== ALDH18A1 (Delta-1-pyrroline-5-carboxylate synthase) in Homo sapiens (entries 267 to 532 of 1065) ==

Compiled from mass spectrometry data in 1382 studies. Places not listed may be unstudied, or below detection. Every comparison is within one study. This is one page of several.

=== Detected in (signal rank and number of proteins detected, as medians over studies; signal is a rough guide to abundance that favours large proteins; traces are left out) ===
• KM12SM cells	rank 600 of 6700 (1 study)
• HCCLM3 cells	rank 560 of 5800 (1 study)
• NB1 cells	rank 670 of 8300 (2 studies, 350 to 980)
• MDA-MB-468 cells	rank 550 of 5600 (5 studies, 230 to 670)
• fibroblasts (Homo sapiens with human cytomegalovirus)	rank 600 of 6600 (1 study)
• SK-N-SH cells (Homo sapiens with West Nile virus)	rank 420 of 3200 (1 study)
• MCF7 cells	rank 470 of 4000 (37 studies, middle half 370 to 730)
• BJ-5ta cells	rank 600 of 6400 (1 study)
• MOLT-4 cells	rank 560 of 5600 (2 studies, 310 to 800)
• SET-2 cells	rank 570 of 5900 (1 study)
• HBEC3-KT cells	rank 510 of 4600 (1 study)
• HCC827 cells	rank 500 of 4500 (2 studies, 180 to 830)
• mesangial cells	rank 620 of 6800 (1 study)
• IGROV1 cells	rank 540 of 5200 (1 study)
• SK-OV-3 cells	rank 500 of 4400 (4 studies, 290 to 700)
• OVSAHO cells	rank 540 of 5000 (1 study)
• urothelial tumoroids	rank 470 of 3800 (1 study)
• MEG-01 cells	rank 650 of 7300 (2 studies, 600 to 700)
• HT-29 cells	rank 640 of 7100 (6 studies, 400 to 890)
• WaGa cells (Homo sapiens with Merkel cell polyomavirus)	rank 490 of 4200 (1 study)
• endothelial colony forming cells	rank 700 of 8300 (1 study)
• BT12 cells	rank 370 of 2400 (1 study)
• SK-N-SH cells (Homo sapiens with Severe acute respiratory syndrome coronavirus 2)	rank 520 of 4600 (1 study)
• liver endothelial cells	rank 710 of 8400 (1 study)
• ML-2 cells	rank 590 of 5800 (1 study)
• NCI-H838 cells	rank 430 of 3100 (1 study)
• SK-N-SH cells (Homo sapiens with Japanese encephalitis virus)	rank 440 of 3200 (1 study)
• blood outgrowth endothelial cells	rank 710 of 8300 (1 study)
• urothelial tumor cells	rank 470 of 3700 (1 study)
• brain microvascular endothelial cells	rank 540 of 4900 (5 studies, 490 to 1100)
• BxPC-3 cells	rank 450 of 3300 (3 studies, 450 to 760)
• ovarian tumor	rank 670 of 7300 (3 studies, 600 to 1100)
• NUGC cells	rank 370 of 2200 (1 study)
• MEL202 R625G-DEG cells	rank 700 of 7900 (1 study)
• NUGC-4 cells	rank 380 of 2300 (1 study)
• A549-hACE2 cells	rank 650 of 6700 (1 study)
• OECM-1 cells	rank 650 of 6700 (1 study)
• placenta barrier model	rank 670 of 7000 (1 study)
• Huh1 cells	rank 610 of 5900 (2 studies, 420 to 790)
• NB4 cells	rank 560 of 4900 (2 studies, 360 to 770)
• iPSC-derived cardioids	rank 550 of 4600 (1 study)
• CCRF-CEM cells	rank 490 of 3600 (1 study)
• HFF cells infected with parasites (Toxoplasma gondii with Homo sapiens)	rank 520 of 4000 (1 study)
• acute myeloid leukemia cells	rank 530 of 4300 (1 study)
• PC-3 cells	rank 620 of 5800 (10 studies, middle half 530 to 840)
• AC16 cells (Homo sapiens with Severe acute respiratory syndrome coronavirus 2)	rank 540 of 4400 (1 study)
• BJ fibroblasts	rank 410 of 2500 (1 study)
• A549-hACE2 cells (Homo sapiens with Severe acute respiratory syndrome coronavirus 2)	rank 670 of 6700 (1 study)
• cancer cell lines	rank 690 of 6900 (2 studies, 370 to 1000)
• brain endothelial cells	rank 760 of 8500 (1 study)
• AC16 cells	rank 670 of 6500 (2 studies, 640 to 700)
• trophectoderm stem cells	rank 460 of 3000 (1 study)
• KM12C cells	rank 680 of 6800 (1 study)
• HUVEC	rank 650 of 6000 (7 studies, 320 to 850)
• HFFF-TERT fibroblasts (Homo sapiens with human cytomegalovirus)	rank 640 of 5800 (1 study)
• MM.1S cells	rank 630 of 5600 (8 studies, middle half 520 to 1300)
• aortic endothelial cells	rank 660 of 6100 (2 studies, 540 to 770)
• ACHN cells	rank 490 of 3400 (1 study)
• exocrine pancreas parenchyma	rank 420 of 2500 (1 study)
• granulosa cells	rank 530 of 4000 (4 studies, 370 to 1900)
• MOLT-16 cells	rank 490 of 3400 (1 study)
• MFM223 and MDA-MB-231 cells	rank 700 of 6900 (1 study)
• NCI-H292 cells	rank 380 of 2000 (1 study)
• NT2 cells	rank 660 of 6100 (2 studies, 540 to 780)
• H9 embryonic stem cells	rank 570 of 4600 (1 study)
• OCI-AML3 cells	rank 560 of 4300 (3 studies, 560 to 900)
• UT-7 cells	rank 650 of 5900 (1 study)
• LP-1 cells	rank 770 of 8100 (1 study)
• cardiac endothelial cells	rank 790 of 8400 (1 study)
• PC-3 and PC-3M cells	rank 440 of 2600 (1 study)
• RCC4 cells	rank 690 of 6300 (1 study)
• PEER cells	rank 500 of 3400 (1 study)
• limbal epithelial stem cells	rank 560 of 4100 (1 study)
• iPSC-derived astrocytes	rank 720 of 6800 (4 studies, 380 to 990)
• MIA PaCa-2 cells	rank 620 of 5100 (13 studies, middle half 530 to 750)
• BT-474 cells	rank 670 of 5800 (4 studies, 100 to 900)
• CuFi-5 cells	rank 530 of 3700 (1 study)
• T24 cells	rank 580 of 4400 (4 studies, 210 to 1600)
• NCI-H660 cells	rank 850 of 9500 (1 study)
• AsPC-1 cells	rank 550 of 4000 (3 studies, 260 to 770)
• OV81.2 cells	rank 740 of 7200 (1 study)
• MDA-MB-435 cells	rank 400 of 2000 (1 study)
• bone marrow mesenchymal stem cells	rank 560 of 4000 (3 studies, 440 to 930)
• MDA-MB-231 cells	rank 580 of 4300 (38 studies, middle half 470 to 830)
• glioblastoma stem cells	rank 480 of 2900 (2 studies, 220 to 740)
• coronary artery smooth muscle cells	rank 530 of 3600 (2 studies, 510 to 560)
• OE19 cells	rank 500 of 3200 (1 study)
• aortic smooth muscle cells	rank 640 of 5300 (1 study)
• internal thoracic artery endothelial cells	rank 490 of 3000 (1 study)
• skin fibroblasts	rank 570 of 4100 (9 studies, middle half 530 to 880)
• ileum	rank 530 of 3500 (1 study)
• craniopharyngioma	rank 540 of 3600 (1 study)
• iPSC-derived neuronal cells	rank 790 of 7600 (1 study)
• trophoblast stem cells	rank 650 of 5200 (2 studies, 620 to 680)
• OPM-2 cells	rank 810 of 8100 (1 study)
• lung endothelial cells	rank 830 of 8500 (1 study)
• Caki-1 cells	rank 420 of 2200 (3 studies, 200 to 540)
• breast tumor	rank 580 of 4100 (7 studies, 340 to 1300)
• CD4+ CAR-T cells	rank 650 of 5100 (1 study)
• SK-MEL-147 cells	rank 810 of 8000 (1 study)
• terminal ileum	rank 360 of 1500 (1 study)
• gingival epithelial cells	rank 310 of 1100 (1 study)
• dermal fibroblasts	rank 670 of 5300 (10 studies, middle half 550 to 880)
• meibomian gland carcinoma cells	rank 560 of 3800 (1 study)
• NBL-S cells	rank 570 of 3900 (1 study)
• Calu-3 cells (Homo sapiens with Severe acute respiratory syndrome coronavirus 2)	rank 790 of 7400 (4 studies, 420 to 1000)
• cerebral organoids	rank 680 of 5400 (9 studies, middle half 590 to 980)
• THP-1 macrophages (Homo sapiens with Vaccinia virus)	rank 780 of 7200 (1 study)
• A549 cells (Homo sapiens with Simian adenovirus Y25 with Severe acute respiratory syndrome coronavirus 2)	rank 740 of 6400 (1 study)
• jejunal mucosa	rank 750 of 6400 (1 study)
• SCC13 cells	rank 620 of 4400 (1 study)
• DKFZ-BT40 cells	rank 710 of 5600 (1 study)
• NCI-H2030 cells	rank 710 of 5600 (2 studies, 670 to 750)
• NCI-H23 cells	rank 700 of 5400 (2 studies, 360 to 1000)
• H4 neuroglioma cells	rank 560 of 3500 (1 study)
• KARPAS-45 cells	rank 550 of 3400 (1 study)
• WI-38 cells	rank 480 of 2500 (1 study)
• iPSC-derived cardiomyocytes	rank 740 of 6000 (7 studies, 380 to 1500)
• myotubes	rank 480 of 2500 (3 studies, 350 to 2000)
• Panc 10.05 cells	rank 710 of 5500 (1 study)
• SK-N-BE(2)-C cells	rank 660 of 4700 (1 study)
• ileal surface epithelium	rank 310 of 1100 (1 study)
• LS174T cells	rank 670 of 4700 (2 studies, 380 to 950)
• ARPE-19 cells	rank 780 of 6600 (2 studies, 560 to 1000)
• kidney endothelial cells	rank 890 of 8500 (1 study)
• Caki-2 cells	rank 560 of 3300 (1 study)
• Ewing sarcoma xenograft tumors (Homo sapiens with Mus musculus)	rank 730 of 5600 (1 study)
• neural progenitor cells	rank 790 of 6500 (4 studies, 580 to 1300)
• amniotic fluid cells	rank 510 of 2700 (1 study)
• ECRF24 cells	rank 560 of 3300 (1 study)
• HSMM-C3 cells	rank 630 of 4100 (1 study)
• T2 cells	rank 680 of 4700 (1 study)
• H441 cells	rank 860 of 7600 (3 studies, 770 to 910)
• iPSC-derived cardiomyocyte differentiation culture	rank 650 of 4400 (1 study)
• NCH82 cells	rank 510 of 2600 (1 study)
• colorectal tumor	rank 630 of 4000 (5 studies, 410 to 990)
• A431 cells	rank 780 of 6200 (4 studies, 720 to 1000)
• Patu-T cells	rank 530 of 2800 (1 study)
• cholangiocytes	rank 870 of 7500 (1 study)
• HaCaT cells (Homo sapiens with Human alphaherpesvirus 1)	rank 770 of 5800 (1 study)
• SCC61 cells	rank 580 of 3300 (1 study)
• UMRC-2 cells	rank 500 of 2400 (1 study)
• AMO-1 cells	rank 640 of 3900 (2 studies, 490 to 780)
• KURAMOCHI cells	rank 730 of 5100 (1 study)
• endometrial stromal cells	rank 360 of 1300 (1 study)
• A549 cells (Homo sapiens with Influenza B virus)	rank 750 of 5300 (1 study)
• A549 cells	rank 810 of 6200 (30 studies, middle half 540 to 1000)
• luminal progenitor cells	rank 780 of 5800 (1 study)
• dental pulp stem cells	rank 680 of 4400 (1 study)
• BLM cells	rank 910 of 7700 (1 study)
• iPSC-derived podocytes	rank 600 of 3400 (1 study)
• myoblasts (Homo sapiens with Zika virus)	rank 590 of 3300 (1 study)
• Huh7 cells (Homo sapiens with Dengue virus)	rank 440 of 1800 (1 study)
• RPTEC/TERT1 cells	rank 600 of 3300 (2 studies, 510 to 690)
• trophectoderm-like cells	rank 960 of 8600 (1 study)
• neuroblastoma cells	rank 540 of 2700 (2 studies, 490 to 590)
• low-grade serous ovarian carcinoma cell lines	rank 770 of 5500 (1 study)
• MRC-5 cells	rank 620 of 3500 (3 studies, 410 to 1800)
• H292 cells	rank 430 of 1700 (1 study)
• Jurkat cells	rank 810 of 5900 (18 studies, middle half 640 to 910)
• lung adenocarcinoma cells	rank 890 of 7100 (2 studies, 200 to 1600)
• transplanted colon organoids	rank 720 of 4700 (1 study)
• activated CD4+ T cells	rank 620 of 3400 (1 study)
• skeletal muscle myotubes	rank 620 of 3400 (2 studies, 340 to 900)
• pancreatic stellate cells	rank 560 of 2800 (2 studies, 430 to 680)
• skin tumor	rank 860 of 6500 (1 study)
• SeAx cells	rank 630 of 3500 (1 study)
• AML cells	rank 820 of 5800 (4 studies, 160 to 1300)
• midbrain organoids	rank 710 of 4400 (2 studies, 660 to 750)
• K029A cells	rank 870 of 6600 (1 study)
• colon mucosa	rank 650 of 3700 (4 studies, 590 to 780)
• liver metastasis	rank 900 of 7000 (1 study)
• Huh7 xenograft tumor (Homo sapiens with Mus musculus)	rank 710 of 4400 (1 study)
• SNU-387 cells	rank 860 of 6300 (2 studies, 610 to 1100)
• liver spheroids	rank 660 of 3700 (2 studies, 590 to 720)
• OCI-Ly1 cells	rank 960 of 7900 (1 study)
• A549 cells (Homo sapiens with Severe acute respiratory syndrome coronavirus 2)	rank 690 of 4100 (4 studies, 430 to 1300)
• VCaP cells	rank 860 of 6300 (2 studies, 600 to 1100)
• myoblasts	rank 560 of 2700 (2 studies, 440 to 690)
• esophagus	rank 830 of 5800 (3 studies, 770 to 880)
• ES-2 cells	rank 760 of 4800 (1 study)
• HMy2.C1R cells	rank 960 of 7700 (1 study)
• JHOC-5 cells	rank 910 of 6900 (2 studies, 390 to 1400)
• iPSC-derived neural cells	rank 1000 of 8300 (1 study)
• SK-MEL-2 cells	rank 900 of 6600 (1 study)
• exocrine pancreas	rank 840 of 5800 (2 studies, 770 to 920)
• THP-1 cells (Homo sapiens with Semliki Forest virus)	rank 780 of 4900 (1 study)
• metastatic tumor	rank 500 of 2100 (1 study)
• CD4+ T cells	rank 800 of 5200 (4 studies, 330 to 1400)
• EA.hy926 cells	rank 990 of 7900 (2 studies, 930 to 1100)
• giant cell tumor of bone cells	rank 940 of 7000 (1 study)
• TT cells	rank 1000 of 8100 (1 study)
• pluripotent stem cell-derived neurons	rank 720 of 4100 (1 study)
• ALL-SIL cells	rank 640 of 3300 (1 study)
• UPMD2 cells	rank 630 of 3200 (1 study)
• pleura	rank 840 of 5500 (1 study)
• small intestine epithelium	rank 340 of 890 (1 study)
• rectal cancer	rank 710 of 4000 (1 study)
• lung tumor	rank 780 of 4700 (5 studies, 350 to 1600)
• MCF10A cells	rank 660 of 3400 (11 studies, middle half 550 to 890)
• HUVEC-CS cells	rank 880 of 5900 (1 study)
• Panc-1 cells	rank 830 of 5300 (9 studies, middle half 580 to 880)
• P12-ICHIKAWA cells	rank 660 of 3300 (1 study)
• DU145 cells	rank 900 of 6200 (2 studies, 810 to 990)
• bronchial epithelial cells (Homo sapiens with Severe acute respiratory syndrome coronavirus 2)	rank 850 of 5400 (1 study)
• nasal mucosa	rank 730 of 4000 (1 study)
• keratinocytes	rank 740 of 4100 (6 studies, 630 to 1000)
• K562 cells	rank 890 of 5900 (22 studies, middle half 750 to 1100)
• dermal microvascular endothelial cells	rank 950 of 6700 (2 studies, 740 to 1200)
• organotypic epidermis	rank 960 of 6700 (1 study)
• peripheral blood leukocytes	rank 740 of 4100 (1 study)
• HPB-ALL cells	rank 660 of 3200 (1 study)
• endometrium	rank 740 of 4000 (1 study)
• BPH1 cells	rank 470 of 1600 (1 study)
• LOUCY cells	rank 720 of 3600 (1 study)
• LX-2 cells	rank 1000 of 7300 (2 studies, 880 to 1200)
• ChiPS4 cells	rank 740 of 3900 (1 study)
• pancreatic neuroendocrine neoplasm	rank 1000 of 7000 (1 study)
• HCC1937 cells	rank 760 of 4100 (1 study)
• colon goblet cells	rank 980 of 6800 (1 study)
• colon	rank 790 of 4400 (7 studies, 520 to 1500)
• bone marrow plasma cells	rank 840 of 4900 (2 studies, 520 to 1200)
• bronchial epithelial cells (Homo sapiens with Severe acute respiratory syndrome-related coronavirus)	rank 880 of 5400 (1 study)
• Hs 766T cells	rank 590 of 2400 (2 studies, 470 to 720)
• MOLM-13 cells	rank 840 of 4800 (4 studies, 680 to 1000)
• cultured adipocytes	rank 940 of 6000 (1 study)
• neural stem cell spheroids	rank 630 of 2600 (1 study)
• SGBS preadipocytes	rank 620 of 2600 (1 study)
• H1975 cells	rank 670 of 3000 (1 study)
• anterior lens capsule	rank 900 of 5500 (1 study)
• paraganglioma	rank 720 of 3500 (1 study)
• nasal epithelium ALI culture (Homo sapiens with Severe acute respiratory syndrome coronavirus 2)	rank 800 of 4300 (1 study)
• Merkel cell carcinoma xenograft tumor (Homo sapiens with Mus musculus)	rank 1300 of 11000 (1 study)
• iPSC-derived midbrain progenitor cells	rank 1000 of 6700 (1 study)
• nasal epithelium ALI culture	rank 820 of 4300 (1 study)
• H460 cells	rank 860 of 4800 (2 studies, 440 to 1300)
• CHP-212 cells	rank 550 of 1900 (1 study)
• astrocytes	rank 790 of 4000 (3 studies, 200 to 970)
• BT-20 cells	rank 980 of 6000 (2 studies, 800 to 1200)
• MO3.13 cells	rank 540 of 1800 (4 studies, 190 to 730)
• CD8+ CAR-T cells	rank 1000 of 6400 (1 study)
• SUIT-2 cells	rank 610 of 2300 (2 studies, 590 to 630)
• bone marrow stromal cells	rank 680 of 2800 (2 studies, 590 to 760)
• cardiac fibroblasts	rank 720 of 3200 (2 studies, 300 to 1100)
• lung microvascular endothelial cells	rank 860 of 4600 (1 study)
• foreskin fibroblasts	rank 700 of 3000 (3 studies, 680 to 1200)
• coronary artery endothelial cells	rank 810 of 3900 (4 studies, 420 to 1100)
• THP-1 cells	rank 860 of 4400 (19 studies, middle half 740 to 1100)
• induced neurons	rank 990 of 5900 (5 studies, 910 to 1800)
• neuroepithelial stem cells	rank 740 of 3200 (1 study)
• hCMEC/D3 cells	rank 970 of 5500 (2 studies, 620 to 1300)
• 2102Ep cells	rank 740 of 3200 (1 study)
• umbilical vein endothelial cells	rank 840 of 4100 (6 studies, 360 to 940)
• colorectal adenoma	rank 950 of 5200 (2 studies, 820 to 1100)
• ACH-3P cells	rank 670 of 2600 (1 study)
• pancreatic islets	rank 900 of 4700 (3 studies, 230 to 1500)
• HSC-6 cells	rank 750 of 3200 (1 study)
• JSQ-3 cells	rank 760 of 3300 (1 study)
• metastatic pancreatic ductal adenocarcinoma tumor	rank 1100 of 7000 (1 study)
• HCA2 fibroblasts	rank 590 of 2000 (1 study)
• distal colon	rank 530 of 1600 (1 study)
• choroid plexus organoids	rank 1100 of 6300 (1 study)
• CD34+ hematopoietic stem/progenitor cells	rank 1100 of 7000 (1 study)
• proximal colon	rank 530 of 1600 (1 study)
• mammary epithelial and breast cancer cell lines	rank 880 of 4300 (1 study)
• A2780 cells	rank 1200 of 7300 (3 studies, 840 to 1200)